**H(+)/Cl(-) exchange transporter 7 (CLCN7), Homo sapiens [P51798] (entries 1 to 264 of 529)**

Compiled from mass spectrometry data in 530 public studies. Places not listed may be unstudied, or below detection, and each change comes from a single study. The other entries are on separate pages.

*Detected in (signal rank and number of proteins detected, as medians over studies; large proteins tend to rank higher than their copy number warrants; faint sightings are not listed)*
• SK-MEL-28 cells [rank 940 of 7000 (2 studies, 850 to 1000)]
• 451Lu cells [rank 740 of 4000 (1 study)]
• hepatic stellate cells [rank 960 of 6400 (1 study)]
• OV231 cells [rank 1100 of 7200 (1 study)]
• WM239A cells [rank 1300 of 7200 (1 study)]
• valve interstitial cells [rank 1300 of 7600 (1 study)]
• UPMM3 cells [rank 930 of 3200 (1 study)]
• PEO1 cells [rank 1300 of 6300 (1 study)]
• macrophages [rank 1000 of 3600 (2 studies, 830 to 1200)]
• iris [rank 900 of 2800 (1 study)]
• vertebra bone marrow [rank 1300 of 5400 (1 study)]
• MNT-1 cells [rank 1300 of 5800 (2 studies, 980 to 1600)]
• OMM2.3 cells [rank 1000 of 3300 (1 study)]
• anterior lens capsule [rank 1300 of 5500 (1 study)]
• microglia [rank 1600 of 7200 (1 study)]
• differentiated neurons [rank 1100 of 3200 (1 study)]
• K029A cells [rank 1600 of 6600 (1 study)]
• fibroblasts (Homo sapiens with Human betaherpesvirus 5) [rank 1600 of 6900 (1 study)]
• limbal epithelial stem cells [rank 1300 of 4100 (1 study)]
• skeletal muscle fibers [rank 1200 of 3200 (1 study)]
• SK-MEL-2 cells [rank 1900 of 8000 (1 study)]
• UPMD2 cells [rank 1200 of 3200 (1 study)]
• D283 Med cells [rank 2100 of 9600 (1 study)]
• mature monocyte-derived dendritic cells [rank 1300 of 3800 (1 study)]
• bone marrow plasma cells [rank 1700 of 5900 (1 study)]
• SCC13 cells [rank 1500 of 4400 (1 study)]
• umbilical vein endothelial cells [rank 1700 of 5600 (2 studies, 590 to 2800)]
• monocyte-derived macrophages [rank 1500 of 4300 (9 studies, middle half 1100 to 1800)]
• UPMM2 cells [rank 1200 of 3000 (1 study)]
• proximal tubular epithelial cells [rank 1900 of 6400 (1 study)]
• 1321N1 cells [rank 2500 of 11000 (1 study)]
• head and neck squamous cell carcinoma tumor [rank 2300 of 9200 (1 study)]
• iPSC-derived microglia [rank 2000 of 6500 (3 studies, 1600 to 3400)]
• MFM223 and MDA-MB-231 cells [rank 2100 of 6900 (1 study)]
• monocyte-derived mature dendritic cells [rank 1500 of 3900 (1 study)]
• dermal fibroblasts [rank 1900 of 5700 (5 studies, 1100 to 3600)]
• N/TERT-1 keratinocytes [rank 2100 of 6900 (1 study)]
• monocyte-derived mature dendritic cells (Homo sapiens with Human alphaherpesvirus 1) [rank 1600 of 3900 (1 study)]
• Caco-2 cells [rank 1800 of 5200 (3 studies, 1200 to 3300)]
• pelvis bone marrow [rank 1900 of 5500 (1 study)]
• BT-549 cells [rank 2200 of 7200 (2 studies, 890 to 3500)]
• mature monocyte-derived dendritic cells (Homo sapiens with human herpesvirus 2) [rank 1600 of 3800 (1 study)]
• HFFF2 cells (Homo sapiens with Human betaherpesvirus 5) [rank 2200 of 6800 (1 study)]
• liver sinusoidal endothelial cells [rank 2200 of 6800 (1 study)]
• monocyte-derived mature dendritic cells (Homo sapiens with Human alphaherpesvirus 2) [rank 1700 of 3900 (1 study)]
• H460 cells [rank 2200 of 6500 (1 study)]
• induced hepatocytes [rank 2100 of 5900 (1 study)]
• LX-2 cells [rank 2400 of 7300 (2 studies, 1800 to 2900)]
• mature monocyte-derived dendritic cells (Homo sapiens with human herpesvirus 1) [rank 1700 of 3800 (1 study)]
• 3D bone model [rank 1600 of 3300 (1 study)]
• SEM cells [rank 2600 of 8100 (1 study)]
• Purkinje cells [rank 1700 of 3400 (1 study)]
• midbrain organoids [rank 2300 of 6300 (1 study)]
• astrocytes (Homo sapiens with Severe acute respiratory syndrome coronavirus 2) [rank 2100 of 5600 (1 study)]
• pericytes [rank 2300 of 6500 (1 study)]
• Ewing sarcoma cells [rank 2500 of 7300 (1 study)]
• astrocytes (Homo sapiens with Human immunodeficiency virus 1 with Severe acute respiratory syndrome coronavirus 2) [rank 2200 of 5600 (1 study)]
• PSN1 cells [rank 2700 of 8900 (1 study)]
• astrocytes [rank 2000 of 4800 (2 studies, 1900 to 2100)]
• neuroepithelial stem cells [rank 1700 of 3200 (1 study)]
• hepatocyte-like cells [rank 1700 of 3300 (1 study)]
• HFFF2 cells [rank 2400 of 6700 (1 study)]
• THP-1 macrophages [rank 2100 of 5200 (6 studies, 580 to 4200)]
• kidney tubular epithelial cells [rank 2900 of 9200 (1 study)]
• ReN-derived astrocytes [rank 1400 of 2300 (1 study)]
• MV4-11 cells [rank 2600 of 7400 (3 studies, 2100 to 4500)]
• osteoblasts [rank 2500 of 7100 (1 study)]
• melanoma [rank 2600 of 7300 (3 studies, 1900 to 2700)]
• kidney [rank 2300 of 5400 (2 studies, 1700 to 2800)]
• cultured cancer cells [rank 2800 of 8300 (1 study)]
• A673 cells [rank 2400 of 6300 (1 study)]
• melanoma tumor [rank 1600 of 2700 (1 study)]
• aortic smooth muscle cells [rank 2300 of 5300 (1 study)]
• liver spheroids [rank 2400 of 5900 (1 study)]
• iPSC-derived macrophages [rank 2100 of 4500 (4 studies, 920 to 4900)]
• Huh7 cells (Homo sapiens with Severe acute respiratory syndrome coronavirus 2) [rank 2800 of 7600 (1 study)]
• iPSC-derived midbrain progenitor cells [rank 2600 of 6700 (1 study)]
• thoracic aorta [rank 2600 of 6800 (1 study)]
• fibroblasts [rank 2700 of 7000 (4 studies, 2100 to 4100)]
• retinal pigment epithelium [rank 2700 of 7100 (1 study)]
• THP-1 cells [rank 2500 of 6100 (10 studies, middle half 1800 to 2800)]
• intermediate monocytes [rank 2100 of 4100 (1 study)]
• BE(2)-C cells [rank 2900 of 7400 (1 study)]
• pericytes (Homo sapiens with Human immunodeficiency virus 1 with Severe acute respiratory syndrome coronavirus 2) [rank 2700 of 6500 (1 study)]
• SF188 cells [rank 1800 of 2800 (1 study)]
• OV81.2 cells [rank 2900 of 7200 (1 study)]
• SK-MEL-239 cells [rank 2300 of 4700 (1 study)]
• OMM2.5 cells [rank 2000 of 3400 (1 study)]
• RMG-1 cells [rank 1700 of 2500 (1 study)]
• CD4+ T cells [rank 3000 of 7700 (1 study)]
• peripheral blood AML blasts [rank 2500 of 5500 (1 study)]
• lentoid bodies [rank 3200 of 8700 (1 study)]
• tumor-associated macrophages [rank 2300 of 4700 (2 studies, 1300 to 3400)]
• HFF-1 cells (Homo sapiens with Human betaherpesvirus 5) [rank 2400 of 5100 (1 study)]
• pericytes (Homo sapiens with Severe acute respiratory syndrome coronavirus 2) [rank 2800 of 6500 (1 study)]
• cultured adipocytes [rank 2700 of 6000 (1 study)]
• patient-derived tumoroids [rank 2800 of 6600 (1 study)]
• Hs 578T cells [rank 2600 of 5800 (1 study)]
• K562 cells [rank 3000 of 7200 (14 studies, middle half 2400 to 3500)]
• HCCLM3 cells [rank 2700 of 5800 (1 study)]
• Huh7 cells (Homo sapiens with MERS coronavirus) [rank 2900 of 6900 (1 study)]
• MEL202 R625G-DEG cells [rank 3200 of 7900 (1 study)]
• iPSC-derived astrocytes (Homo sapiens with JC polyomavirus) [rank 3100 of 7600 (1 study)]
• patient-derived glioblastoma cells [rank 2300 of 4100 (1 study)]
• RKO cells [rank 3000 of 7300 (3 studies, 2800 to 3600)]
• MDA-MB-231 cells [rank 2900 of 6400 (9 studies, middle half 2100 to 3100)]
• skull bone marrow [rank 2400 of 4300 (1 study)]
• Huh7 cells [rank 3100 of 7300 (6 studies, 1700 to 3900)]
• pancreatic cancer cells [rank 2800 of 5900 (2 studies, 1600 to 3900)]
• blood neutrophils [rank 2400 of 4400 (4 studies, 1900 to 2700)]
• ML-2 cells [rank 2800 of 5800 (1 study)]
• PL-21 cells [rank 2800 of 5700 (1 study)]
• 293T cells [rank 3200 of 7600 (1 study)]
• 293T cells (Homo sapiens with Severe acute respiratory syndrome coronavirus 2) [rank 3200 of 7600 (1 study)]
• HMy2.C1R cells [rank 3200 of 7700 (1 study)]
• KM12C cells [rank 3000 of 6800 (1 study)]
• T-ALL cells [rank 3200 of 7500 (1 study)]
• pleura [rank 2800 of 5500 (1 study)]
• lung [rank 3500 of 8800 (3 studies, 3200 to 5000)]
• glioblastoma primary cells [rank 2100 of 3200 (1 study)]
• A549 cells (Homo sapiens with Influenza A virus) [rank 3500 of 8800 (2 studies, 2600 to 4400)]
• SW480 cells [rank 3200 of 7400 (6 studies, 2500 to 4300)]
• Panc-1 cells [rank 3200 of 7200 (4 studies, 2700 to 4500)]
• induced neurons [rank 3300 of 7600 (3 studies, 2200 to 3900)]
• blood outgrowth endothelial cells [rank 3400 of 8300 (1 study)]
• mesenchymal stem cells [rank 2500 of 4500 (2 studies, 1600 to 3500)]
• SNU-C5 cells (Homo sapiens with Escherichia coli) [rank 3600 of 9100 (1 study)]
• AML blasts [rank 2900 of 5800 (2 studies, 2600 to 3200)]
• iPSC-derived astrocytes [rank 3200 of 6800 (4 studies, 2800 to 4200)]
• NCI-H2030 cells [rank 3500 of 7900 (1 study)]
• Mono-Mac-6 cells [rank 3000 of 6000 (1 study)]
• HFFF-TERT fibroblasts (Homo sapiens with Human betaherpesvirus 5) [rank 3300 of 7000 (2 studies, 2900 to 3700)]
• CA1 region of hippocampus [rank 2900 of 5300 (1 study)]
• pelvis [rank 2900 of 5400 (1 study)]
• JHOC-5 cells [rank 3300 of 6900 (2 studies, 3100 to 3400)]
• OCI-AML2 cells [rank 2900 of 5200 (2 studies, 2300 to 3400)]
• HK-2 cells [rank 2700 of 4600 (2 studies, 2600 to 2700)]
• SNU-C5 cells [rank 3500 of 8000 (1 study)]
• peripheral blood leukemia cells [rank 3000 of 5600 (3 studies, 2900 to 3100)]
• iPSC-derived dopaminergic neurons [rank 3700 of 8800 (1 study)]
• Merkel cell carcinoma xenograft tumor (Homo sapiens with Mus musculus) [rank 4100 of 11000 (1 study)]
• low-grade serous ovarian cancer cells [rank 2300 of 3400 (1 study)]
• SH-SY5Y cells [rank 3700 of 8400 (9 studies, middle half 3400 to 4700)]
• EA.hy926 cells [rank 3600 of 7900 (2 studies, 3500 to 3700)]
• MM6 cells [rank 3100 of 5900 (1 study)]
• Huh7 cells (Homo sapiens with SARS coronavirus) [rank 3200 of 6500 (1 study)]
• HepG2 cells [rank 3400 of 7000 (16 studies, middle half 2900 to 4200)]
• BJ-5ta cells [rank 3200 of 6400 (1 study)]
• breast tumor [rank 2800 of 4600 (3 studies, 2100 to 4300)]
• AML cells [rank 3100 of 5800 (4 studies, 2900 to 3300)]
• MD55A3 cells [rank 3600 of 7700 (1 study)]
• iPSC-derived myoblasts [rank 3100 of 5700 (1 study)]
• Calu-3 cells [rank 3500 of 7400 (2 studies, 3000 to 4100)]
• IMR-90 cells [rank 3500 of 7500 (1 study)]
• kidney endothelial cells [rank 3800 of 8500 (1 study)]
• hepatocytes [rank 3000 of 5200 (2 studies, 2600 to 3400)]
• cortical organoids [rank 3000 of 5500 (2 studies, 2800 to 3300)]
• adrenal gland [rank 3400 of 6900 (2 studies, 1700 to 5200)]
• brain microvascular endothelial cells [rank 2900 of 5100 (4 studies, 2800 to 5000)]
• carotid atherosclerotic plaque [rank 2700 of 4400 (1 study)]
• skin fibroblasts [rank 2700 of 4400 (3 studies, 1600 to 3600)]
• TT cells [rank 3700 of 8100 (1 study)]
• peripheral blood mononuclear cells [rank 3200 of 6100 (4 studies, 3000 to 4600)]
• hippocampus [rank 3000 of 5300 (1 study)]
• keratinocytes [rank 2600 of 3800 (1 study)]
• H4 cells [rank 3000 of 5100 (1 study)]
• T cells [rank 3000 of 5100 (1 study)]
• LS180 cells [rank 4300 of 11000 (1 study)]
• MOLM-13 cells [rank 3600 of 7600 (2 studies, 3600 to 3700)]
• liver endothelial cells [rank 3800 of 8400 (1 study)]
• BLM cells [rank 3700 of 7700 (1 study)]
• iPSC-derived cardiomyocytes [rank 4400 of 11000 (1 study)]
• skull [rank 2700 of 4200 (2 studies, 1900 to 3500)]
• pancreatic neuroendocrine neoplasm [rank 3500 of 7000 (1 study)]
• GSC456 glioblastoma stem cells [rank 3500 of 7000 (1 study)]
• PC-3 cells [rank 3700 of 7500 (5 studies, 910 to 6200)]
• HL-60 cells [rank 3200 of 5700 (3 studies, 2300 to 3600)]
• skin organoid epidermis [rank 3600 of 7100 (1 study)]
• LPS141 cells [rank 3900 of 8200 (1 study)]
• MM.1S cells [rank 3500 of 6800 (5 studies, 1300 to 4600)]
• SK-OV-3 cells [rank 3000 of 4800 (3 studies, 1900 to 3300)]
• HUVEC [rank 4000 of 8500 (3 studies, 3800 to 4300)]
• perirhinal cortex [rank 3000 of 4900 (1 study)]
• cervical squamous cell carcinoma cells [rank 3400 of 6300 (1 study)]
• NCI-H1975 cells [rank 3800 of 7900 (1 study)]
• HT-1080 cells [rank 4000 of 8500 (2 studies, 3500 to 4500)]
• HFF-1 cells [rank 3700 of 7200 (2 studies, 3400 to 4000)]
• SK-MEL-147 cells [rank 3900 of 8000 (1 study)]
• lung endothelial cells [rank 4000 of 8500 (1 study)]
• renal proximal tubular epithelial cells (Homo sapiens with BK polyomavirus) [rank 3800 of 7500 (1 study)]
• renal proximal tubular epithelial cells [rank 3800 of 7500 (1 study)]
• MCF10A cells [rank 3700 of 7300 (4 studies, 2900 to 5000)]
• germinal vesicle oocytes [rank 3400 of 6000 (1 study)]
• NCI-H292 cells [rank 3400 of 6000 (1 study)]
• SU.86.86 cells [rank 3900 of 7900 (1 study)]
• cholangiocytes [rank 3800 of 7500 (1 study)]
• A549 cells [rank 3800 of 7300 (15 studies, middle half 3100 to 4300)]
• foreskin fibroblasts [rank 4200 of 9000 (1 study)]
• SaOS-2 cells [rank 3700 of 7000 (1 study)]
• cardiac endothelial cells [rank 4100 of 8400 (1 study)]
• differentiated neural progenitor cells [rank 3400 of 5900 (1 study)]
• BT-20 cells [rank 4000 of 8100 (1 study)]
• HEK293 cells [rank 3900 of 7600 (20 studies, middle half 2800 to 4400)]
• HAP1 cells [rank 3800 of 7200 (6 studies, 2600 to 5000)]
• skin [rank 3200 of 5000 (2 studies, 2900 to 3400)]
• temporal cortex [rank 3100 of 4800 (2 studies, 2800 to 3400)]
• LS174T cells [rank 3500 of 6000 (1 study)]
• LGG275 astrocytoma cells [rank 3300 of 5300 (1 study)]
• AC16 cells [rank 3600 of 6500 (2 studies, 2900 to 4300)]
• U-87 MG cells [rank 4000 of 7900 (2 studies, 2900 to 5100)]
• CD8+ CAR-T cells [rank 3600 of 6400 (1 study)]
• bile duct [rank 3100 of 4600 (1 study)]
• OVCAR-3 cells [rank 4200 of 8700 (2 studies, 2100 to 6300)]
• GAMG cells [rank 3800 of 7000 (2 studies, 3600 to 3900)]
• CaOV3 cells [rank 3200 of 5000 (1 study)]
• SUM159PT cells [rank 3500 of 6000 (4 studies, 3300 to 3700)]
• heart [rank 2900 of 4200 (1 study)]
• Caco-2 cells (Homo sapiens with Severe acute respiratory syndrome coronavirus 2) [rank 3300 of 5200 (3 studies, 2900 to 3400)]
• colorectal tumor [rank 4500 of 10000 (1 study)]
• A375R cells [rank 3400 of 5600 (1 study)]
• U251 cells [rank 3400 of 5400 (3 studies, 2200 to 5400)]
• medulloblastoma [rank 4100 of 8200 (1 study)]
• acute myeloid leukemia cells [rank 3000 of 4300 (1 study)]
• MEG-01 cells [rank 3900 of 7300 (2 studies, 2700 to 5100)]
• Flp-In T-REx 293 cells [rank 4200 of 8300 (1 study)]
• THP-1 macrophages (Homo sapiens with Vaccinia virus) [rank 3900 of 7200 (1 study)]
• HEK293T cells [rank 3900 of 7300 (13 studies, middle half 3400 to 4300)]
• NB1 cells [rank 4200 of 8300 (2 studies, 3100 to 5300)]
• medulloblastoma tumor [rank 4200 of 8300 (1 study)]
• MIA PaCa-2 cells [rank 3600 of 6100 (7 studies, 2800 to 4100)]
• metastatic pancreatic ductal adenocarcinoma tumor [rank 3900 of 7000 (1 study)]
• KURAMOCHI cells [rank 3300 of 5100 (1 study)]
• telencephalic organoids [rank 3600 of 5900 (1 study)]
• iPSC-derived midbrain dopaminergic neurons [rank 3800 of 6800 (2 studies, 3600 to 4100)]
• KYSE-270 cells [rank 4200 of 8300 (1 study)]
• KM12SM cells [rank 3800 of 6700 (1 study)]
• Jurkat cells [rank 4100 of 7500 (8 studies, middle half 3500 to 4500)]
• H441 cells [rank 4100 of 7600 (1 study)]
• aortic endothelial cells [rank 4400 of 8600 (1 study)]
• 1BR3-hTERT cells [rank 4100 of 7400 (1 study)]
• Calu-3 cells (Homo sapiens with Severe acute respiratory syndrome coronavirus 2) [rank 4100 of 7400 (3 studies, 3400 to 4700)]
• brain endothelial cells [rank 4400 of 8500 (1 study)]
• glioblastoma cells [rank 4000 of 7200 (3 studies, 3200 to 4700)]
• U-937 cells [rank 3700 of 6100 (2 studies, 3100 to 4300)]
• double-positive cells [rank 3600 of 5800 (1 study)]
• dentate gyrus [rank 3300 of 4900 (1 study)]
• MCF7 cells [rank 4200 of 7800 (9 studies, middle half 4000 to 4800)]
• ARPE-19 cells [rank 4300 of 8300 (1 study)]
• choroid plexus organoids [rank 3800 of 6300 (1 study)]
• iPSC-derived neural cells [rank 4300 of 8300 (1 study)]
• COR-L24 cells [rank 4400 of 8500 (1 study)]
• LS1034 cells [rank 4200 of 7900 (1 study)]
• entorhinal cortex [rank 3300 of 4800 (1 study)]
• SW620 cells [rank 3900 of 6800 (3 studies, 3600 to 4300)]
• EOL-1 cells [rank 3700 of 5900 (1 study)]
• MOLT-4 cells [rank 3800 of 6100 (1 study)]
• prefrontal cortex [rank 4400 of 8500 (1 study)]
• fibroblasts (Homo sapiens with Murine respirovirus) [rank 4100 of 7300 (1 study)]
• iPSC-derived retinal pigment epithelium [rank 4200 of 7600 (1 study)]
• OCI-AML3 cells [rank 3800 of 6000 (1 study)]
• NALM-6 cells [rank 4400 of 8100 (1 study)]
• liver [rank 3400 of 4900 (2 studies, 3000 to 3800)]
• A375 cells [rank 4100 of 7000 (6 studies, 2100 to 5200)]
• MRC-5 cells (Homo sapiens with Simian adenovirus Y25 with Severe acute respiratory syndrome coronavirus 2) [rank 3700 of 5900 (1 study)]